## Cer 42:1;O4

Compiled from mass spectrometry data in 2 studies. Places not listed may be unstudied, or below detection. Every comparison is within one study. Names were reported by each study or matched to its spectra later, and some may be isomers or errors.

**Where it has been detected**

MIA PaCa-2 cells (Homo sapiens) [1 study]
lung (Mus musculus) [1 study]

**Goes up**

whole-body Gclc knockout vs wild type, both tamoxifen-treated [serum of adult mice]: 1.7x (n=4)